NDUFS4 (NADH dehydrogenase [ubiquinone] iron-sulfur protein 4, mitochondrial), Felis catus [A0ABI7XQT1]

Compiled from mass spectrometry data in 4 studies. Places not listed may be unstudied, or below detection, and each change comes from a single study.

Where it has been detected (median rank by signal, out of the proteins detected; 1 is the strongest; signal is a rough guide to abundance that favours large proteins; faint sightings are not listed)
- skeletal muscle: rank 260 of 2100 (1 study)
- brain: rank 580 of 1300 (1 study)
- oocytes: rank 1200 of 3200 (1 study)
- renal cortex: rank 1300 of 2600 (1 study)
- renal medulla: rank 1500 of 2400 (1 study)